**Heterogeneous nuclear ribonucleoprotein U-like protein 2 (I79_023494) in Cricetulus griseus [G3II33]**

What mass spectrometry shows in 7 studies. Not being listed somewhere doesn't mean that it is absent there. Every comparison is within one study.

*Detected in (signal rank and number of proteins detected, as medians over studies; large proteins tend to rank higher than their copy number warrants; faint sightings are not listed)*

CHO-K1GS cells — no. 360 of 4700 (1 study)
CHO-K1 cells — no. 660 of 3700 (4 studies, 260 to 1100)
CHO cells — no. 780 of 1100 (1 study)
V79 cells — no. 1100 of 2200 (1 study)

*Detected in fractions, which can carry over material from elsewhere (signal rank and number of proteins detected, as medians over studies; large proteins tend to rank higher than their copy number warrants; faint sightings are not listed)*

CHO cells, subcellular fractions pooled — no. 980 of 4600 (1 study)